# muc5.1 – Mucin 5.1, oligomeric mucus/gel-forming, Danio rerio [X1WBL9]

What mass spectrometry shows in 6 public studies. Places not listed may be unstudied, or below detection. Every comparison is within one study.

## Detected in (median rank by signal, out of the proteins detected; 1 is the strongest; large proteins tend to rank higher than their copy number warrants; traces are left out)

- sperm; #92 of 4700 (1 study)
- embryo; #1600 of 4600 (2 studies, 960 to 2200)
- atrium; #1800 of 5300 (1 study)
- larva; #2400 of 6000 (1 study)
- ventricle; #3300 of 5000 (1 study)
- larval trunk; #4600 of 6800 (1 study)